## Arabidopsis thaliana Bur-0 shoot metabolites under mild drought

Bur-0 is a natural Arabidopsis accession from Ireland. Plants were grown with ample nitrate in soil that was either well watered or kept at a reduced water content to impose a mild drought. Shoot extracts were derivatized and analysed by gas chromatography-mass spectrometry.

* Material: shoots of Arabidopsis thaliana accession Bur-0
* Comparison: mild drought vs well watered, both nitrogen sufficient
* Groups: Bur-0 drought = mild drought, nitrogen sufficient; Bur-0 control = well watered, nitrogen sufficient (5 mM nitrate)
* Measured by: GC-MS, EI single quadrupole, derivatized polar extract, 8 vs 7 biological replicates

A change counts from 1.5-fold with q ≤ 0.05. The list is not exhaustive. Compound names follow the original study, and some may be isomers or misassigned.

Of 99 compounds tested, 6 were higher and 8 lower in “Bur-0 drought” than in “Bur-0 control”.

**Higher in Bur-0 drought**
* Galactinol: 2.4×
* Agmatine: 2×
* Cholesterol: 1.7×
* Raffinose: 1.7×
* Nicotinic acid: 1.7×
* Fumaric acid: 1.6×

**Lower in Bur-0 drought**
* Phosphoric acid: 8×
* Sulfite: 3.6×
* Glucose 6-phosphate: 2.6×
* trans-Aconitic acid: 2.4×
* 2-Oxoglutaric acid: 2.1×
* Glycerophosphoglycerol: 1.7×
* Ferulic acid: 1.6×
* Caffeic acid: 1.6×

Galactinol and raffinose, sugars of the raffinose-family pathway linked to osmotic protection, rise under drought. Phosphate falls the most, along with glucose 6-phosphate, aconitate and 2-oxoglutarate.